Pseudomonas aeruginosa PA14_48780, Putative O-methyltransferase [A0A0H2Z886]

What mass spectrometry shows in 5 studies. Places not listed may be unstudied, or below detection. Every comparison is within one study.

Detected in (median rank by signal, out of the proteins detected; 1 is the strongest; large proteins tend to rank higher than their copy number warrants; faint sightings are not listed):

  cultured cells [rank 1700 of 2700 (4 studies, 970 to 1800)]

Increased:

  Pseudomonas aeruginosa PA14 liquid cultures; 10 h vs 1 h of growth: 1.5x (n=4)

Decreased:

  Pseudomonas aeruginosa UCBPP-PA14 cells in MOPS minimal medium; nutrient-replete growth vs 48 h nitrogen starvation: 1.8x (n=4)
  Pseudomonas aeruginosa PA14 liquid cultures; 3 h vs 1 h of growth: 1.7x (n=4)